Mytilus galloprovincialis MGAL_10B027263 small monomeric GTPase

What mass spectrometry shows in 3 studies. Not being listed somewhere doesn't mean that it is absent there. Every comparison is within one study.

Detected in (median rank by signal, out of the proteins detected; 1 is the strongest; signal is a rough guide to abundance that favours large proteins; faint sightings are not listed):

- oocytes	rank 920 of 2700 (1 study)
- gill	rank 1200 of 3600 (1 study)
- hemocytes	rank 710 of 1100 (1 study)